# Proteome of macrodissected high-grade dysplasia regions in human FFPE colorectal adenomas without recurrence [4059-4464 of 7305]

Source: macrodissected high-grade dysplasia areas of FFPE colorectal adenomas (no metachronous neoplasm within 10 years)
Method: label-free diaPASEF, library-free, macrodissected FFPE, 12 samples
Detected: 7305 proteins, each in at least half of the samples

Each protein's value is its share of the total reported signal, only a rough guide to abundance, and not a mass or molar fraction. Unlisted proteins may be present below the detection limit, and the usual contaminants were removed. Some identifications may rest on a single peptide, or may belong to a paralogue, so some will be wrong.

gene	name	amount (ppm)
ZC3HC1	Zinc finger C3HC-type protein 1	35
RHBDD1	Rhomboid-related protein 4	35
PRPSAP1	Phosphoribosyl pyrophosphate synthase-associated protein 1	35
LRCH4	Leucine-rich repeat and calponin homology domain-containing protein 4	35
MMP14	Matrix metalloproteinase-14	35
MTFR1L	Mitochondrial fission regulator 1-like	35
ERLEC1	Endoplasmic reticulum lectin 1	35
KLC2	Kinesin light chain 2	35
PTGIS	Prostacyclin synthase	35
MRPL2	Large ribosomal subunit protein uL2m	35
EXOSC8	Exosome complex component RRP43	35
TMEM160	Transmembrane protein 160	35
CCDC43	Coiled-coil domain-containing protein 43	35
TRIP13	Pachytene checkpoint protein 2 homolog	35
TMEM68	DGAT1/2-independent enzyme synthesizing storage lipids	35
ABCF2	ATP-binding cassette sub-family F member 2	35
ZDHHC20	Palmitoyltransferase ZDHHC20	35
CHTF18	Chromosome transmission fidelity protein 18 homolog	35
MPZL1	Myelin protein zero-like protein 1	35
SHFL	Shiftless antiviral inhibitor of ribosomal frameshifting protein	35
CIAO1	Probable cytosolic iron-sulfur protein assembly protein CIAO1	35
DPP4	Dipeptidyl peptidase 4	35
ARMC8	Armadillo repeat-containing protein 8	35
NRM	Nurim	35
PEX16	Peroxisomal membrane protein PEX16	35
UCHL1	Ubiquitin carboxyl-terminal hydrolase isozyme L1	35
MFSD1	Lysosomal dipeptide transporter MFSD1	35
CKMT2	Creatine kinase S-type, mitochondrial	35
CERT1	Ceramide transfer protein	34
DCP1A	mRNA-decapping enzyme 1A	34
HECTD4	Probable E3 ubiquitin-protein ligase HECTD4	34
ENPP4	Bis(5'-adenosyl)-triphosphatase ENPP4	34
CYSTM1	Cysteine-rich and transmembrane domain-containing protein 1	34
PPP1R9A	Neurabin-1	34
PDSS2	All trans-polyprenyl-diphosphate synthase PDSS2	34
UBLCP1	Ubiquitin-like domain-containing CTD phosphatase 1	34
ANK3	Ankyrin-3	34
COMT	Catechol O-methyltransferase	34
B3GAT3	Galactosylgalactosylxylosylprotein 3-beta-glucuronosyltransferase 3	34
IGKV2-30	Immunoglobulin kappa variable 2-30	34
MRC2	C-type mannose receptor 2	34
TATDN1	Deoxyribonuclease TATDN1	34
FMO5	Flavin-containing monooxygenase 5	34
SDE2	Splicing regulator SDE2	34
PI4KB	Phosphatidylinositol 4-kinase beta	34
GSK3A	Glycogen synthase kinase-3 alpha	34
CHCHD4	Mitochondrial intermembrane space import and assembly protein 40	34
SDR16C5	Epidermal retinol dehydrogenase 2	34
XIAP	E3 ubiquitin-protein ligase XIAP	34
CES3	Carboxylesterase 3	34
TCF25	Ribosome quality control complex subunit TCF25	34
MDP1	Magnesium-dependent phosphatase 1	34
TOR1B	Torsin-1B	34
LRMDA	Leucine-rich melanocyte differentiation-associated protein	34
ARFGAP3	ADP-ribosylation factor GTPase-activating protein 3	34
LYPLAL1	Lysophospholipase-like protein 1	34
VPS26C	Vacuolar protein sorting-associated protein 26C	34
FAT1	Protocadherin Fat 1	34
MTG1	Mitochondrial ribosome-associated GTPase 1	34
CTU2	Cytoplasmic tRNA 2-thiolation protein 2	34
HMGCS1	Hydroxymethylglutaryl-CoA synthase, cytoplasmic	34
STX5	Syntaxin-5	34
RBCK1	RanBP-type and C3HC4-type zinc finger-containing protein 1	34
LOXL1	Lysyl oxidase homolog 1	34
TEKT5	Tektin-5	34
PRCC	Proline-rich protein PRCC	34
ITIH5	Inter-alpha-trypsin inhibitor heavy chain H5	34
CADPS	Calcium-dependent secretion activator 1	34
BYSL	Bystin	34
FAM133B/FAM133A	Protein FAM133B	34
PEX6	Peroxisomal ATPase PEX6	34
RASAL1	RasGAP-activating-like protein 1	34
CYBB	NADPH oxidase 2	34
GRTP1	Growth hormone-regulated TBC protein 1	34
NFIB	Nuclear factor 1 B-type	34
RUFY2	RUN and FYVE domain-containing protein 2	34
RPL36	Large ribosomal subunit protein eL36	34
DEF6	Differentially expressed in FDCP 6 homolog	34
MTHFD2	Bifunctional methylenetetrahydrofolate dehydrogenase/cyclohydrolase, mitochondrial	34
YTHDC2	3'-5' RNA helicase YTHDC2	34
B4GALT4	Beta-1,4-galactosyltransferase 4	34
ABCD1	ATP-binding cassette sub-family D member 1	34
PODXL	Podocalyxin	34
MED25	Mediator of RNA polymerase II transcription subunit 25	34
VPS33B	Vacuolar protein sorting-associated protein 33B	34
SCAF8	SR-related and CTD-associated factor 8	34
INTS3	Integrator complex subunit 3	34
EXD2	Exonuclease 3'-5' domain-containing protein 2	34
CDK5RAP1	Mitochondrial tRNA methylthiotransferase CDK5RAP1	34
CHAMP1	Chromosome alignment-maintaining phosphoprotein 1	34
ARSB	Arylsulfatase B	34
SLC35A2	UDP-galactose translocator	34
RDH11	Retinol dehydrogenase 11	34
LRCH1	Leucine-rich repeat and calponin homology domain-containing protein 1	34
ATG16L1	Autophagy-related protein 16-1	34
SPTBN2	Spectrin beta chain, non-erythrocytic 2	34
CDK13	Cyclin-dependent kinase 13	34
MDC1	Mediator of DNA damage checkpoint protein 1	34
RBM15B	Putative RNA-binding protein 15B	34
RNASEH2A	Ribonuclease H2 subunit A	34
ARL2BP	ADP-ribosylation factor-like protein 2-binding protein	34
NCK1	SH2/SH3 adapter protein NCK1	34
ARHGAP25	Rho GTPase-activating protein 25	34
BBC3	Bcl-2-binding component 3, isoforms 1/2	34
WASH3P/WASH2P	Putative WAS protein family homolog 3	34
PRKCD	Protein kinase C delta type	34
XYLB	Xylulose kinase	34
ATG5	Autophagy protein 5	34
RBM7	RNA-binding protein 7	34
POGZ	Pogo transposable element with ZNF domain	34
HAT1	Histone acetyltransferase type B catalytic subunit	33
PPP3R1	Calcineurin subunit B type 1	33
SBNO1	Protein strawberry notch homolog 1	33
NCF4	Neutrophil cytosol factor 4	33
IWS1	Protein IWS1 homolog	33
SLC7A8	Large neutral amino acids transporter small subunit 2	33
POLR3A	DNA-directed RNA polymerase III subunit RPC1	33
SGCD	Delta-sarcoglycan	33
EPS8L1	Epidermal growth factor receptor kinase substrate 8-like protein 1	33
DNAJB6	DnaJ homolog subfamily B member 6	33
SLC38A10	Solute carrier family 38 member 10	33
PTP4A2	Protein tyrosine phosphatase type IVA 2	33
GMIP	GEM-interacting protein	33
DHX38	Pre-mRNA-splicing factor ATP-dependent RNA helicase PRP16	33
FNTB	Protein farnesyltransferase subunit beta	33
GET4	Golgi to ER traffic protein 4 homolog	33
SUGP1	SURP and G-patch domain-containing protein 1	33
SETMAR	Histone-lysine N-methyltransferase SETMAR	33
SCAF4	SR-related and CTD-associated factor 4	33
MUC1	Mucin-1	33
CBR3	Carbonyl reductase [NADPH] 3	33
INTS9	Integrator complex subunit 9	33
ICA1	Islet cell autoantigen 1	33
DENND10	DENN domain-containing protein 10	33
ZMYND8	MYND-type zinc finger-containing chromatin reader ZMYND8	33
CRIP2	Cysteine-rich protein 2	33
FDX2	Ferredoxin-2, mitochondrial	33
PHKG2	Phosphorylase b kinase gamma catalytic chain, liver/testis isoform	33
PRXL2B	Prostamide/prostaglandin F synthase	33
PDE4DIP	Myomegalin	33
AKR1B10	Aldo-keto reductase family 1 member B10	33
S100A16	Protein S100-A16	33
SLC30A7	Zinc transporter 7	33
CYFIP2	Cytoplasmic FMR1-interacting protein 2	33
MAPKAP1	Target of rapamycin complex 2 subunit MAPKAP1	33
TOPBP1	DNA topoisomerase 2-binding protein 1	33
CHID1	Chitinase domain-containing protein 1	33
NUDT6	Nucleoside diphosphate-linked moiety X motif 6	33
PYGM	Glycogen phosphorylase, muscle form	33
HSP90AA4P	Putative heat shock protein HSP 90-alpha A4	33
GPN1	GPN-loop GTPase 1	33
UBR7	Putative E3 ubiquitin-protein ligase UBR7	33
RFTN1	Raftlin	33
NEK3	Serine/threonine-protein kinase Nek3	33
TMEM223	Transmembrane protein 223	33
TRRAP	Transformation/transcription domain-associated protein	33
YIPF4	Protein YIPF4	33
EP300	Histone acetyltransferase p300	33
DOCK2	Dedicator of cytokinesis protein 2	33
CHKB	Choline/ethanolamine kinase	33
STAT2	Signal transducer and activator of transcription 2	33
NME7	Nucleoside diphosphate kinase homolog 7	33
RNASET2	Ribonuclease T2	33
ITGB3	Integrin beta-3	33
CFAP298	Cilia- and flagella-associated protein 298	33
FHL1	Four and a half LIM domains protein 1	33
MSRA	Mitochondrial peptide methionine sulfoxide reductase	33
RTF1	RNA polymerase-associated protein RTF1 homolog	33
PCIF1	mRNA (2'-O-methyladenosine-N(6)-)-methyltransferase	33
MRPL40	Large ribosomal subunit protein mL40	33
LRP10	Low-density lipoprotein receptor-related protein 10	33
PFDN4	Prefoldin subunit 4	33
IGHV3-64D	Immunoglobulin heavy variable 3-64D	33
STRBP	Spermatid perinuclear RNA-binding protein	33
FDFT1	Squalene synthase	33
TLR9	Toll-like receptor 9	33
PPFIBP1	Liprin-beta-1	33
ERBIN	Erbin	33
TINAGL1	Tubulointerstitial nephritis antigen-like	33
ARFGEF3	Brefeldin A-inhibited guanine nucleotide-exchange protein 3	33
WDR48	WD repeat-containing protein 48	33
WIZ	Protein Wiz	33
IGF2BP3	Insulin-like growth factor 2 mRNA-binding protein 3	33
POU2F1	POU domain, class 2, transcription factor 1	33
EPB42	Protein 4.2	33
SPG21	Maspardin	33
SYTL2	Synaptotagmin-like protein 2	33
MLPH	Melanophilin	33
YRDC	Threonylcarbamoyl-AMP synthase	33
SPTLC2	Serine palmitoyltransferase 2	33
WWP2	NEDD4-like E3 ubiquitin-protein ligase WWP2	33
CCDC12	Coiled-coil domain-containing protein 12	33
SMPDL3B	Acid sphingomyelinase-like phosphodiesterase 3b	33
CCDC97	Coiled-coil domain-containing protein 97	33
KDM5C	Lysine-specific demethylase 5C	33
TAF6	Transcription initiation factor TFIID subunit 6	33
PTPN12	Tyrosine-protein phosphatase non-receptor type 12	33
HSP90B2P	Putative endoplasmin-like protein	33
SPCS1	Signal peptidase complex subunit 1	33
PDZD8	PDZ domain-containing protein 8	33
TCAF1	TRPM8 channel-associated factor 1	33
XPO6	Exportin-6	33
TIMM50	Mitochondrial import inner membrane translocase subunit TIM50	32
RNF220	E3 ubiquitin-protein ligase RNF220	32
SNX7	Sorting nexin-7	32
GNPAT	Dihydroxyacetone phosphate acyltransferase	32
RRM1	Ribonucleoside-diphosphate reductase large subunit	32
TTC4	Tetratricopeptide repeat protein 4	32
MBP	Myelin basic protein	32
NPC1	NPC intracellular cholesterol transporter 1	32
CTH	Cystathionine gamma-lyase	32
MPP1	55 kDa erythrocyte membrane protein	32
SYNPO	Synaptopodin	32
BCL2L15	Bcl-2-like protein 15	32
BIN2	Bridging integrator 2	32
FKBP5	Peptidyl-prolyl cis-trans isomerase FKBP5	32
UBQLN2	Ubiquilin-2	32
HK3	Hexokinase-3	32
VCPIP1	Deubiquitinating protein VCPIP1	32
ST6GALNAC1	Alpha-N-acetylgalactosaminide alpha-2,6-sialyltransferase 1	32
CEACAM1	Cell adhesion molecule CEACAM1	32
SCARB1	Scavenger receptor class B member 1	32
SMPD4	Sphingomyelin phosphodiesterase 4	32
BOD1L1	Biorientation of chromosomes in cell division protein 1-like 1	32
PSPH	Phosphoserine phosphatase	32
GALNT5	Polypeptide N-acetylgalactosaminyltransferase 5	32
MX1	Interferon-induced GTP-binding protein Mx1	32
CDC42EP5	Cdc42 effector protein 5	32
CCDC88B	Coiled-coil domain-containing protein 88B	32
POLG2	DNA polymerase subunit gamma-2	32
PRNP	Major prion protein	32
CDH13	Cadherin-13	32
EMC3	ER membrane protein complex subunit 3	32
TLK2	Serine/threonine-protein kinase tousled-like 2	32
PPIG	Peptidyl-prolyl cis-trans isomerase G	32
GGPS1	Geranylgeranyl pyrophosphate synthase	32
BCL2L14	Apoptosis facilitator Bcl-2-like protein 14	32
DOCK9	Dedicator of cytokinesis protein 9	32
FIBP	Acidic fibroblast growth factor intracellular-binding protein	32
PPP1R9B	Neurabin-2	32
INTS7	Integrator complex subunit 7	32
NRAP	Nebulin-related-anchoring protein	32
NDE1	Nuclear distribution protein nudE homolog 1	32
CCDC186	Coiled-coil domain-containing protein 186	32
VIPAS39	Spermatogenesis-defective protein 39 homolog	32
IGFALS	Insulin-like growth factor-binding protein complex acid labile subunit	32
NMI	N-myc-interactor	32
ARAF	Serine/threonine-protein kinase A-Raf	32
LYST	Lysosomal-trafficking regulator	32
MTIF3	Translation initiation factor IF-3, mitochondrial	32
NSUN5	28S rRNA (cytosine-C(5))-methyltransferase	32
TRIM16	Tripartite motif-containing protein 16	32
WDR46	WD repeat-containing protein 46	32
BET1L	BET1-like protein	32
ALKBH5	RNA demethylase ALKBH5	32
FNBP4	Formin-binding protein 4	32
STARD7	StAR-related lipid transfer protein 7, mitochondrial	32
METTL17	Ribosome assembly protein METTL17, mitochondrial	32
PIGO	GPI ethanolamine phosphate transferase 3, catalytic subunit	32
PTPRJ	Receptor-type tyrosine-protein phosphatase eta	32
PALD1	Paladin	32
CDX2	Homeobox protein CDX-2	32
APOM	Apolipoprotein M	32
COL17A1	Collagen alpha-1(XVII) chain	32
METTL26	Methyltransferase-like 26	32
WDR26	WD repeat-containing protein 26	32
MCL1	Induced myeloid leukemia cell differentiation protein Mcl-1	32
NLE1	Notchless protein homolog 1	32
BCL10	B-cell lymphoma/leukemia 10	32
ZNHIT2	Zinc finger HIT domain-containing protein 2	32
PELO	Protein pelota homolog	32
TUBGCP6	Gamma-tubulin complex component 6	32
GPR39	G-protein coupled receptor 39	32
NAGLU	Alpha-N-acetylglucosaminidase	32
THAP11	THAP domain-containing protein 11	32
ABCB1	ATP-dependent translocase ABCB1	32
SAP30BP	SAP30-binding protein	32
JPH1	Junctophilin-1	32
UBE2J1	Ubiquitin-conjugating enzyme E2 J1	31
ATRN	Attractin	31
HAUS8	HAUS augmin-like complex subunit 8	31
MEAK7	MTOR-associated protein MEAK7	31
TSC2	Tuberin	31
BCL2L1	Bcl-2-like protein 1	31
PPP5C	Serine/threonine-protein phosphatase 5	31
WDR91	WD repeat-containing protein 91	31
ZNF598	E3 ubiquitin-protein ligase ZNF598	31
B4GAT1	Beta-1,4-glucuronyltransferase 1	31
LYRM7	Complex III assembly factor LYRM7	31
ELN	Elastin	31
NOM1	Nucleolar MIF4G domain-containing protein 1	31
QSER1	Glutamine and serine-rich protein 1	31
WASHC2A	WASH complex subunit 2A	31
CCDC83	Coiled-coil domain-containing protein 83	31
MXRA5	Matrix-remodeling-associated protein 5	31
SDF2L1	Stromal cell-derived factor 2-like protein 1	31
MGAT2	Alpha-1,6-mannosyl-glycoprotein 2-beta-N-acetylglucosaminyltransferase	31
IKBKB	Inhibitor of nuclear factor kappa-B kinase subunit beta	31
PPM1F	Protein phosphatase 1F	31
URM1	Ubiquitin-related modifier 1	31
SMG6	Telomerase-binding protein EST1A	31
BAG3	BAG family molecular chaperone regulator 3	31
ALOX5	Polyunsaturated fatty acid 5-lipoxygenase	31
CUSTOS	Protein CUSTOS	31
SMARCD1	SWI/SNF-related matrix-associated actin-dependent regulator of chromatin subfamily D member 1	31
SHARPIN	Sharpin	31
ANAPC2	Anaphase-promoting complex subunit 2	31
ATP6V1D	V-type proton ATPase subunit D	31
PRR15	Proline-rich protein 15	31
IGHV3-15	Immunoglobulin heavy variable 3-15	31
HELLS	Lymphoid-specific helicase	31
MOSPD2	Motile sperm domain-containing protein 2	31
RDX	Radixin	31
VPS37B	Vacuolar protein sorting-associated protein 37B	31
AKAP10	A-kinase anchor protein 10, mitochondrial	31
MCRIP1	Mapk-regulated corepressor-interacting protein 1	31
DACH1	Dachshund homolog 1	31
KNOP1	Lysine-rich nucleolar protein 1	31
SLC44A1	Choline transporter-like protein 1	31
TM7SF2	Delta(14)-sterol reductase TM7SF2	31
NUSAP1	Nucleolar and spindle-associated protein 1	31
TRMT112	Multifunctional methyltransferase subunit TRM112-like protein	31
FBRSL1	Fibrosin-1-like protein	31
PEX19	Peroxisomal biogenesis factor 19	31
GOLGA1	Golgin subfamily A member 1	31
HLA-E	HLA class I histocompatibility antigen, alpha chain E	31
CHN1	N-chimaerin	31
TXLNG	Gamma-taxilin	31
RFX1	MHC class II regulatory factor RFX1	31
RTN4IP1	NAD(P)H oxidoreductase RTN4IP1, mitochondrial	31
SLC12A7	Solute carrier family 12 member 7	31
DAPK3	Death-associated protein kinase 3	31
C6orf47	Uncharacterized protein C6orf47	31
HPDL	4-hydroxyphenylpyruvate dioxygenase-like protein	31
KLHDC4	Kelch domain-containing protein 4	31
DAPK2	Death-associated protein kinase 2	31
LIPA	Lysosomal acid lipase/cholesteryl ester hydrolase	31
NDUFAB1	Acyl carrier protein, mitochondrial	31
FNBP1	Formin-binding protein 1	31
AKAP8L	A-kinase anchor protein 8-like	30
CIAO3	Cytosolic iron-sulfur assembly component 3	30
FAM8A1	Protein FAM8A1	30
BMS1	Ribosome biogenesis protein BMS1 homolog	30
THOC5	THO complex subunit 5	30
EEF1A2	Elongation factor 1-alpha 2	30
SPAG1	Sperm-associated antigen 1	30
FAM83B	Protein FAM83B	30
NOP10	H/ACA ribonucleoprotein complex subunit 3	30
SNAPIN	SNARE-associated protein Snapin	30
ARID1B	AT-rich interactive domain-containing protein 1B	30
RPP30	Ribonuclease P protein subunit p30	30
PIEZO1	Piezo-type mechanosensitive ion channel component 1	30
TMEM102	Transmembrane protein 102	30
WASHC3	WASH complex subunit 3	30
CCDC134	Coiled-coil domain-containing protein 134	30
SLC7A1	High affinity cationic amino acid transporter 1	30
STX18	Syntaxin-18	30
RAP2B	Ras-related protein Rap-2b	30
MAN1B1	Endoplasmic reticulum mannosyl-oligosaccharide 1,2-alpha-mannosidase	30
HLA-F	HLA class I histocompatibility antigen, alpha chain F	30
GTF3C5	General transcription factor 3C polypeptide 5	30
EPHB4	Ephrin type-B receptor 4	30
CBX5	Chromobox protein homolog 5	30
ADPGK	ADP-dependent glucokinase	30
LRATD1	Protein LRATD1	30
EDC3	Enhancer of mRNA-decapping protein 3	30
SDAD1	Protein SDA1 homolog	30
SUV39H2	Histone-lysine N-methyltransferase SUV39H2	30
TRAPPC5	Trafficking protein particle complex subunit 5	30
SOWAHC	Ankyrin repeat domain-containing protein SOWAHC	30
PLXNA2	Plexin-A2	30
MUC4	Mucin-4	30
HBG1	Hemoglobin subunit gamma-1	30
NECTIN1	Nectin-1	30
ST6GAL1	Beta-galactoside alpha-2,6-sialyltransferase 1	30
SLX9	Ribosome biogenesis protein SLX9 homolog	30
SETD7	Histone-lysine N-methyltransferase SETD7	30
A0A0G2JRQ6	Ig-like domain-containing protein	30
FUCA2	Plasma alpha-L-fucosidase	30
CASP10	Caspase-10	30
TSKU	Tsukushi	30
LTV1	Protein LTV1 homolog	30
H2BC11/H2BC21	Histone H2B type 1-J	30
RING1	E3 ubiquitin-protein ligase RING1	30
SKIC8	Superkiller complex protein 8	30
ELMO2	Engulfment and cell motility protein 2	30
ARHGEF11	Rho guanine nucleotide exchange factor 11	30
NUDT16	U8 snoRNA-decapping enzyme	30
AAMP	Angio-associated migratory cell protein	30
NSA2	Ribosome biogenesis protein NSA2 homolog	30
INTS10	Integrator complex subunit 10	30
MTR	Methionine synthase	30
GNPNAT1	Glucosamine 6-phosphate N-acetyltransferase	30
SPPL2B	Signal peptide peptidase-like 2B	30
TGS1	Trimethylguanosine synthase	30
DDX52	Probable ATP-dependent RNA helicase DDX52	30
STK11IP	Serine/threonine-protein kinase 11-interacting protein	30
IL4I1	L-amino-acid oxidase	30
HDAC4	Histone deacetylase 4	30
ACOX3	Peroxisomal acyl-coenzyme A oxidase 3	30
UNC93B1	Protein unc-93 homolog B1	30
NQO2	Ribosyldihydronicotinamide dehydrogenase [quinone]	30
SLC25A46	Mitochondrial outer membrane protein SLC25A46	30
HEATR5B	HEAT repeat-containing protein 5B	30
MRPS11	Small ribosomal subunit protein uS11m	30
ALDH1A3	Retinaldehyde dehydrogenase 3	30